TG 18:2_37:2

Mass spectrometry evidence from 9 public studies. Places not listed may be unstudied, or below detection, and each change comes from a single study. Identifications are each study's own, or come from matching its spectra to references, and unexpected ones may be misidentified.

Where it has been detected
- blood plasma (Homo sapiens) | 3 studies
- blood serum (Homo sapiens) | 1 study
- umbilical cord blood plasma (Homo sapiens) | 1 study
- MCF-7 cells (Homo sapiens) | 1 study
- T-47D cells (Homo sapiens) | 1 study
- A549 cells (Homo sapiens) | 1 study
- liver (Mus musculus) | 1 study

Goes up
- bone marrow-derived macrophages from male C57BL/6J mice; TLR2 ligand (48 h) vs no ligand, both preloaded with acetylated LDL: 1.9x (n=4)
- bone marrow-derived macrophages from male C57BL/6J mice; TLR3 ligand (48 h) vs no ligand, both preloaded with acetylated LDL: 3.3x (n=4)
- bone marrow-derived macrophages from male C57BL/6J mice; TLR4 ligand (48 h) vs no ligand, both preloaded with acetylated LDL: 5.2x (n=4)
- bone marrow-derived macrophages from male C57BL/6J mice; TLR7 ligand (48 h) vs no ligand, both preloaded with acetylated LDL: 5.9x (n=4)
- bone marrow-derived macrophages from male C57BL/6J mice; TLR9 ligand (48 h) vs no ligand, both preloaded with acetylated LDL: 2.1x (n=4)
- human MCF-7 breast cancer cells; giredestrant (1 nM, 7 days) vs DMSO: 1.5x (n=4)
- human MCF-7 breast cancer cells; giredestrant plus palbociclib (7 days) vs DMSO: 4.1x (n=4)